Rhbdl3 (Rhomboid-related protein 3), Mus musculus

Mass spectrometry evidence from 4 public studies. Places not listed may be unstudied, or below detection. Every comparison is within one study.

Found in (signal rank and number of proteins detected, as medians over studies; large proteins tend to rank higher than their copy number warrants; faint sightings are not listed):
cortical neurons	rank 4700 of 8600 (1 study)
brain	rank 5500 of 8300 (1 study)
glomeruli	rank 6100 of 9700 (1 study)

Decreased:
anti-THSD7A IgG vs control IgG, in wild-type mice — isolated glomeruli of mice — 2.3-fold (n=7)